## C38H2.2 (Glycoprotein-N-acetylgalactosamine 3-beta-galactosyltransferase 1), Caenorhabditis elegans

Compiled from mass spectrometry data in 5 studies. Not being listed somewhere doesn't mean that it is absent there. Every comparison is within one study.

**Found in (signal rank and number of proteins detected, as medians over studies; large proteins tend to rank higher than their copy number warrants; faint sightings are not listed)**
- young adult [#1900 of 5400 (1 study)]
- whole body [#3000 of 5300 (1 study)]
- whole organism [#3300 of 5300 (1 study)]
- L4 larva [#3800 of 6000 (1 study)]
- whole animal [#4100 of 6000 (1 study)]

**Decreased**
- day 5 vs day 1 of adulthood, wild type — whole adult C. elegans worms — 2.8x (n=4)